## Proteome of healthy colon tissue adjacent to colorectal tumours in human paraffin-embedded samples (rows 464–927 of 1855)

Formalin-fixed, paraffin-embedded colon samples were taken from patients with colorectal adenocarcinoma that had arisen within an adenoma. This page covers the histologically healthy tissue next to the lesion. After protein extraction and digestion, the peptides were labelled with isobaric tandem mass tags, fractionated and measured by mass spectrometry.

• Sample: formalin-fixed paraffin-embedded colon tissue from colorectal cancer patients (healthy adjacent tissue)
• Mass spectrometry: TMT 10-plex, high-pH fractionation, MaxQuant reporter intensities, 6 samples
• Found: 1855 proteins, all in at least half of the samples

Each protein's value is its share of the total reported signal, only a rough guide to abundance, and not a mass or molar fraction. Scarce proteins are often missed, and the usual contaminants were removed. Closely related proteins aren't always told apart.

RAB6B [Q9NRW1]: 0.046%; C1QB [P02746]: 0.046%; PABPN1 [Q86U42]: 0.046%; RPL37 [P61927]: 0.046%; ECHS1 [P30084]: 0.046%; RBM3 [P98179]: 0.046%; MAP1B [P46821]: 0.046%; C9 [P02748]: 0.046%; HNRNPL [P14866]: 0.046%; APMAP [Q9HDC9]: 0.045%; TUBB2A [Q13885]: 0.045%; HDGFL3 [Q9Y3E1]: 0.045%; EPB41L3 [Q9Y2J2]: 0.045%; RPL8 [P62917]: 0.045%; EEF1D [P29692]: 0.045%; FCN2 [Q15485]: 0.045%; H2AC14/H2AC12/H2AC11/… [Q99878]: 0.045%; VDAC2 [P45880]: 0.045%; APOBR [Q0VD83]: 0.045%.
ILF2 [Q12905]: 0.045%; H3BN98 (40S ribosomal protein S15a): 0.045%; AIFM1 [O95831]: 0.044%; DDX39B [Q13838]: 0.044%; H1-2 [P16403]: 0.044%; HNRNPA0 [Q13151]: 0.043%; ACO2 [Q99798]: 0.043%; IGLC3/IGLC2/IGLC1/… [P0DOY3]: 0.043%; ACTR2 [P61160]: 0.043%; DDX17 [Q92841]: 0.043%; PGM1 [P36871]: 0.043%; FKBP3 [Q00688]: 0.043%; SRSF2 [Q01130]: 0.043%; RAN [P62826]: 0.043%; MAPT [P10636]: 0.042%; SBDS [Q9Y3A5]: 0.042%; CHMP4B [Q9H444]: 0.042%; HYOU1 [Q9Y4L1]: 0.042%; DSC2 [Q02487]: 0.042%.
AKR1C3 [P42330]: 0.042%; CKB [P12277]: 0.042%; CTSD [P07339]: 0.042%; C8B [P07358]: 0.042%; NACA [E9PAV3]: 0.042%; ATIC [P31939]: 0.041%; NASP [P49321]: 0.041%; CLIC1 [O00299]: 0.041%; SF3B2 [Q13435]: 0.041%; RPL27 [P61353]: 0.041%; XDH [P47989]: 0.041%; PRDX6 [P30041]: 0.041%; TRIM28 [Q13263]: 0.041%; OXCT1 [P55809]: 0.041%; APOH [P02749]: 0.041%; IGHG3 [P01860]: 0.041%; C4A [P0C0L4]: 0.04%; FMR1 [Q06787]: 0.04%; COX5A [P20674]: 0.04%.
FH [P07954]: 0.04%; AHSG [P02765]: 0.04%; XRCC5 [P13010]: 0.04%; RPL19 [P84098]: 0.04%; RAB7A [P51149]: 0.039%; ALDOC [P09972]: 0.039%; PSMC4 [P43686]: 0.039%; C4BPB [P20851]: 0.039%; HDLBP [Q00341]: 0.039%; TPD52 [P55327]: 0.039%; MTDH [Q86UE4]: 0.039%; VPS4B [O75351]: 0.039%; RAB14 [P61106]: 0.039%; EPPK1 [P58107]: 0.038%; PSME2 [Q9UL46]: 0.038%; CCT3 [P49368]: 0.038%; RALY [Q9UKM9]: 0.038%; SERPINH1 [P50454]: 0.037%; ACTN1 [P12814]: 0.037%.
MRPL40 [Q9NQ50]: 0.037%; CDV3 [Q9UKY7]: 0.037%; EIF5A [P63241]: 0.037%; SPTBN2 [O15020]: 0.037%; NDUFS3 [O75489]: 0.036%; SPCS2 [Q15005]: 0.036%; HADH [Q16836]: 0.036%; PLA2G2A [P14555]: 0.036%; A1BG [P04217]: 0.036%; ANK2 [Q01484]: 0.036%; ALDH7A1 [P49419]: 0.036%; CORO1A [P31146]: 0.036%; PSMB4 [P28070]: 0.036%; G3BP2 [Q9UN86]: 0.035%; DYNLL2 [Q96FJ2]: 0.035%; MRPS11 [P82912]: 0.035%; SARS1 [P49591]: 0.035%; HLA-C [P10321]: 0.035%; NIF3L1 [Q9GZT8]: 0.035%.
TBCA [O75347]: 0.035%; TMEM109 [Q9BVC6]: 0.035%; PARK7 [Q99497]: 0.035%; AKR1A1 [P14550]: 0.035%; MYLK [Q15746]: 0.034%; PURA [Q00577]: 0.034%; FKBP4 [Q02790]: 0.034%; HNRNPUL2 [Q1KMD3]: 0.034%; CES2 [O00748]: 0.034%; AHCY [P23526]: 0.034%; CCT6A [P40227]: 0.033%; DDX1 [Q92499]: 0.033%; KHDRBS1 [Q07666]: 0.033%; ETHE1 [O95571]: 0.033%; EMD [P50402]: 0.033%; NEFL [P07196]: 0.033%; RPS28 [P62857]: 0.033%; STOML2 [Q9UJZ1]: 0.033%; FLNB [O75369]: 0.033%.
NEFH [P12036]: 0.033%; LUM [P51884]: 0.033%; CMAS [Q8NFW8]: 0.033%; TUBA4A [P68366]: 0.032%; TCEA1 [P23193]: 0.032%; RBM14 [Q96PK6]: 0.032%; MRPS28 [Q9Y2Q9]: 0.032%; MECP2 [P51608]: 0.032%; CAST [P20810]: 0.032%; F13B [P05160]: 0.032%; TYMP [P19971]: 0.032%; TSN [Q15631]: 0.032%; MYL12A/MYL12B [P19105]: 0.032%; NDUFB5 [O43674]: 0.032%; CTNND1 [O60716]: 0.032%; LGALS1 [P09382]: 0.031%; IGLV3-19 [P01714]: 0.031%; CCT4 [P50991]: 0.031%; CFP [P27918]: 0.031%.
ECPAS [Q5VYK3]: 0.031%; RPL22 [P35268]: 0.031%; F12 [P00748]: 0.031%; ATP5PO [P48047]: 0.031%; SH3BGRL3 [Q9H299]: 0.031%; GDI2 [P50395]: 0.031%; CD59 [P13987]: 0.031%; PSMA2 [P25787]: 0.031%; LPL [P06858]: 0.031%; SLPI [P03973]: 0.031%; TKFC [Q3LXA3]: 0.031%; PSMA4 [P25789]: 0.031%; PDHB [P11177]: 0.031%; BASP1 [P80723]: 0.031%; LAD1 [O00515]: 0.03%; APOC1 [P02654]: 0.03%; TARDBP [Q13148]: 0.03%; IQGAP1 [P46940]: 0.03%; CAPN1 [P07384]: 0.03%.
RPS21 [P63220]: 0.03%; RPL27A [P46776]: 0.03%; HSPE1 [P61604]: 0.03%; DLST [P36957]: 0.03%; RPS15A [P62244]: 0.03%; C8A [P07357]: 0.029%; PDXDC1 [Q6P996]: 0.029%; MZB1 [Q8WU39]: 0.029%; LRRC59 [Q96AG4]: 0.029%; ATP5F1D [P30049]: 0.029%; GSTP1 [P09211]: 0.029%; RAB5C [P51148]: 0.029%; IGLV1-47/IGLV1-44 [P01700]: 0.029%; KARS1 [Q15046]: 0.029%; CNN1 [P51911]: 0.029%; WDR1 [O75083]: 0.029%; SRSF6 [Q13247]: 0.029%; CNTN1 [Q12860]: 0.029%; PGD [P52209]: 0.029%.
CEACAM5 [P06731]: 0.029%; DECR1 [Q16698]: 0.028%; PHGDH [O43175]: 0.028%; BIN1 [O00499]: 0.028%; S100A10 [P60903]: 0.028%; NQO1 [P15559]: 0.028%; ATP5ME [P56385]: 0.028%; SYN1 [P17600]: 0.028%; COX6C [P09669]: 0.028%; UBE2N/UBE2NL [P61088]: 0.028%; CAPZB [P47756]: 0.028%; UBTF [P17480]: 0.027%; COL14A1 [Q05707]: 0.027%; MARCKS [P29966]: 0.027%; MASP1 [P48740]: 0.027%; SLC25A3 [Q00325]: 0.027%; POSTN [Q15063]: 0.027%; SF3B6 [Q9Y3B4]: 0.027%; NOLC1 [Q14978]: 0.027%.
APP [P05067]: 0.027%; IDH3A [P50213]: 0.027%; ALDH5A1 [P51649]: 0.026%; PPP3CA [Q08209]: 0.026%; AHCYL1 [O43865]: 0.026%; MAPRE1 [Q15691]: 0.026%; YWHAH [Q04917]: 0.026%; OGN [P20774]: 0.026%; CAMP [P49913]: 0.026%; LBP [P18428]: 0.026%; KRAS/HRAS [P01116]: 0.026%; DCN [P07585]: 0.026%; UGDH [O60701]: 0.026%; RPS27L/RPS27 [Q71UM5]: 0.026%; NSFL1C [Q9UNZ2]: 0.026%; APEX1 [P27695]: 0.026%; ARHGAP1 [Q07960]: 0.026%; ENTPD5 [O75356]: 0.026%; GSTK1 [Q9Y2Q3]: 0.026%.
LDHA [P00338]: 0.026%; CNDP1 [Q96KN2]: 0.026%; FUS [P35637]: 0.026%; NCAM1 [P13591]: 0.025%; EFHD2 [Q96C19]: 0.025%; HIGD1A [Q9Y241]: 0.025%; NDUFA6 [P56556]: 0.025%; STX12 [Q86Y82]: 0.025%; PACSIN1 [Q9BY11]: 0.025%; EIF2S3 [P41091]: 0.025%; RALA [P11233]: 0.025%; ANXA11 [P50995]: 0.025%; TMED10 [P49755]: 0.025%; G3BP1 [Q13283]: 0.025%; CMA1 [P23946]: 0.025%; MAP2K1 [Q02750]: 0.025%; GARS1 [P41250]: 0.025%; PSMA6 [P60900]: 0.025%; PSPC1 [Q8WXF1]: 0.025%.
VAMP3/VAMP2/VAMP1 [Q15836]: 0.025%; CCT7 [Q99832]: 0.025%; MRPL11 [Q9Y3B7]: 0.025%; RAB5B [P61020]: 0.025%; CAPZA1 [P52907]: 0.025%; EIF3A [Q14152]: 0.024%; MUC13 [Q9H3R2]: 0.024%; ATP6V1G2/ATP6V1G1 [O95670]: 0.024%; SLC1A2 [P43004]: 0.024%; CCT5 [P48643]: 0.024%; LIMA1 [Q9UHB6]: 0.024%; MAOA [P21397]: 0.024%; DEFA5 [Q01523]: 0.024%; SNX2 [O60749]: 0.024%; PSMB8 [P28062]: 0.024%; EIF4A3 [P38919]: 0.024%; ANXA6 [P08133]: 0.024%; SUCLG1 [P53597]: 0.024%; NDUFS1 [P28331]: 0.024%.
SNRPN/SNRPB [P63162]: 0.024%; PRDX3 [P30048]: 0.024%; APRT [P07741]: 0.023%; PSMB7 [Q99436]: 0.023%; MAP1A [P78559]: 0.023%; SNRPD3 [P62318]: 0.023%; PGLYRP2 [Q96PD5]: 0.023%; STIP1 [P31948]: 0.023%; CDH13 [P55290]: 0.023%; SH3GL2 [Q99962]: 0.023%; DYNC1I2 [Q13409]: 0.022%; RPLP2 [P05387]: 0.022%; TOMM70 [O94826]: 0.022%; TXNRD1 [Q16881]: 0.022%; LMNB1 [P20700]: 0.022%; FKBP11 [Q9NYL4]: 0.022%; CA1 [P00915]: 0.022%; CTSB [P07858]: 0.022%; DAZAP1 [Q96EP5]: 0.022%.
CHGA [P10645]: 0.022%; HLA-H/HLA-E/HLA-G [P01893]: 0.022%; NDUFV1 [P49821]: 0.022%; SERPINA6 [P08185]: 0.022%; IGLV7-46/IGLV7-43 [A0A075B6I9]: 0.022%; THY1 [P04216]: 0.022%; DDAH1 [O94760]: 0.022%; PFKM [P08237]: 0.022%; AP2M1 [Q96CW1]: 0.022%; NPEPPS [P55786]: 0.021%; FTL [P02792]: 0.021%; NDUFB6 [O95139]: 0.021%; NDUFA4 [O00483]: 0.021%; HSDL2 [Q6YN16]: 0.021%; GSTO1 [P78417]: 0.021%; FARSA [Q9Y285]: 0.021%; RIDA [P52758]: 0.021%; AZGP1 [P25311]: 0.021%; DTD1 [Q8TEA8]: 0.021%.
IDH3G [P51553]: 0.021%; TGFBI [Q15582]: 0.02%; C1S [P09871]: 0.02%; SNAP25 [P60880]: 0.02%; ACADM [P11310]: 0.02%; PLGRKT [Q9HBL7]: 0.02%; IGHV3-15/IGHV3-72 [A0A0B4J1V0]: 0.02%; ME2 [P23368]: 0.02%; PRKAR1A [P10644]: 0.02%; EIF3I [Q13347]: 0.02%; TFAM [Q00059]: 0.02%; RUVBL2 [Q9Y230]: 0.02%; PSMB1 [P20618]: 0.02%; NDUFB9 [Q9Y6M9]: 0.02%; COLEC11 [Q9BWP8]: 0.02%; NUCB1 [Q02818]: 0.02%; MRPL48 [Q96GC5]: 0.02%; LRPPRC [P42704]: 0.02%; FCN3 [O75636]: 0.02%.
MBP [P02686]: 0.02%; ATRN [O75882]: 0.019%; EWSR1 [Q01844]: 0.019%; HARS1 [P12081]: 0.019%; PSMB6 [P28072]: 0.019%; BPNT1 [O95861]: 0.019%; RHOA [P61586]: 0.019%; SRRM2 [Q9UQ35]: 0.019%; PAK1 [Q13153]: 0.019%; FKBP2 [P26885]: 0.019%; DDB1 [Q16531]: 0.019%; VASP [P50552]: 0.019%; FSCN1 [Q16658]: 0.019%; HSD17B10 [Q99714]: 0.019%; IGFBP3 [P17936]: 0.019%; HEXB [P07686]: 0.019%; SARNP [P82979]: 0.019%; SYNCRIP [O60506]: 0.019%; RPN1 [P04843]: 0.019%.
H2AC21 [Q8IUE6]: 0.018%; NARS1 [O43776]: 0.018%; SH3GL1 [Q99961]: 0.018%; COL6A2 [P12110]: 0.018%; PNN [Q9H307]: 0.018%; CAVIN2 [O95810]: 0.018%; NME2P1/NME2/NME1 [O60361]: 0.018%; MAT2A [P31153]: 0.018%; EIF2S2 [P20042]: 0.018%; APOL1 [O14791]: 0.018%; RPL32 [P62910]: 0.018%; RUFY3 [Q7L099]: 0.018%; NSUN2 [Q08J23]: 0.018%; VAT1 [Q99536]: 0.017%; RALB [P11234]: 0.017%; MRPL28 [Q13084]: 0.017%; NDUFS4 [O43181]: 0.017%; CDH1 [P12830]: 0.017%; TMA7/TMA7B [Q9Y2S6]: 0.017%.
CAND1 [Q86VP6]: 0.017%; BDH1 [Q02338]: 0.017%; PRG4 [Q92954]: 0.017%; MRPS5 [P82675]: 0.017%; PSMA3 [P25788]: 0.017%; C1QC [P02747]: 0.017%; SCRIB [Q14160]: 0.017%; F10 [P00742]: 0.017%; RPL36A [P83881]: 0.017%; ABCF1 [Q8NE71]: 0.017%; AP2A1 [O95782]: 0.017%; MARCKSL1 [P49006]: 0.017%; PCBP2/PCBP3 [Q15366]: 0.017%; IGHA2 [P01877]: 0.017%; DEK [P35659]: 0.016%; COPG1 [Q9Y678]: 0.016%; AK2 [P54819]: 0.016%; ACO1 [P21399]: 0.016%; ANP32B [Q92688]: 0.016%.
CCAR2 [Q8N163]: 0.016%; LANCL1 [O43813]: 0.016%; H2BC12/H2BC12L [O60814]: 0.016%; NHERF1 [O14745]: 0.016%; RAC1/RAC2 [P63000]: 0.016%; FUCA1 [P04066]: 0.016%; ACAA2 [P42765]: 0.016%; SPR [P35270]: 0.016%; MUC5AC [P98088]: 0.016%; SV2A [Q7L0J3]: 0.016%; GADD45GIP1 [Q8TAE8]: 0.016%; PSMB10 [P40306]: 0.016%; ACAT1 [P24752]: 0.015%; MRPL4 [Q9BYD3]: 0.015%; EIF4G1 [Q04637]: 0.015%; GAR1 [Q9NY12]: 0.015%; ACIN1 [Q9UKV3]: 0.015%; PSMA7 [O14818]: 0.015%; CCT8 [P50990]: 0.015%.
PCCB [P05166]: 0.015%; CRK [P46108]: 0.015%; CYRIB [Q9NUQ9]: 0.015%; NDUFA2 [O43678]: 0.015%; U2AF1L4/U2AF1 [Q8WU68]: 0.015%; LTA4H [P09960]: 0.015%; BCAN [Q96GW7]: 0.015%; CD9 [P21926]: 0.015%; SLC25A12 [O75746]: 0.015%; EIF3H [O15372]: 0.015%; SQOR [Q9Y6N5]: 0.015%; PCNA [P12004]: 0.015%; ATP5PB [P24539]: 0.015%; PSMC6 [P62333]: 0.015%; EHD2 [Q9NZN4]: 0.014%; UQCRC2 [P22695]: 0.014%; GMPPB [Q9Y5P6]: 0.014%; CAPZA2 [P47755]: 0.014%; PSMD11 [O00231]: 0.014%.
RAB10 [P61026]: 0.014%; IMMT [Q16891]: 0.014%; RPS23 [P62266]: 0.014%; SCARB2 [Q14108]: 0.014%; TMOD3 [Q9NYL9]: 0.014%; SSR4 [P51571]: 0.014%; MAPK1 [P28482]: 0.014%; BCAP31 [P51572]: 0.014%; CYFIP2 [Q96F07]: 0.014%; EPCAM [P16422]: 0.014%; GNB2 [P62879]: 0.014%; ATP2B1 [P20020]: 0.014%; NEFM [P07197]: 0.014%; DPP7 [Q9UHL4]: 0.014%; CRMP1 [Q14194]: 0.014%; DPP6 [P42658]: 0.014%; ALDH1A1 [P00352]: 0.014%; CRIP2 [P52943]: 0.014%; PPA2 [Q9H2U2]: 0.014%.
COL3A1 [P02461]: 0.014%; ATP2B2 [Q01814]: 0.013%; ALDH4A1 [P30038]: 0.013%; GNAZ [P19086]: 0.013%; LTF [P02788]: 0.013%; ADSS2 [P30520]: 0.013%; COA3 [Q9Y2R0]: 0.013%; LAMP1 [P11279]: 0.013%; PRDX4 [Q13162]: 0.013%; TMX1 [Q9H3N1]: 0.013%; MAPK3 [P27361]: 0.013%; FBN1 [P35555]: 0.013%; THYN1 [Q9P016]: 0.013%; QDPR [P09417]: 0.013%; SF1 [Q15637]: 0.013%; DAG1 [Q14118]: 0.013%; NCKAP1 [Q9Y2A7]: 0.013%; BAG6 [P46379]: 0.013%; IGFBP2 [P18065]: 0.013%.
UQCRC1 [P31930]: 0.013%; MICOS13 [Q5XKP0]: 0.013%; MRPL13 [Q9BYD1]: 0.013%; GFM1 [Q96RP9]: 0.013%; EIF2A [Q9BY44]: 0.013%; EIF5 [P55010]: 0.013%; MRPL18 [Q9H0U6]: 0.013%; EIF4A2 [Q14240]: 0.012%; SACM1L [Q9NTJ5]: 0.012%; SERPINA7 [P05543]: 0.012%; KPNB1 [Q14974]: 0.012%; LIN7C [Q9NUP9]: 0.012%; RNPEP [Q9H4A4]: 0.012%; ATP6V0A1 [Q93050]: 0.012%; PDXK [O00764]: 0.012%; LRBA [P50851]: 0.012%; GALM [Q96C23]: 0.012%; SRSF10 [O75494]: 0.012%; SFXN3 [Q9BWM7]: 0.012%.
UBE2Z [Q9H832]: 0.012%; RPRD1B [Q9NQG5]: 0.012%; MRPL55 [Q7Z7F7]: 0.012%; SNRPG/SNRPGP15 [P62308]: 0.012%; PNP [P00491]: 0.012%; LGALS9 [O00182]: 0.012%; SLC25A4 [P12235]: 0.012%; STARD10 [Q9Y365]: 0.012%.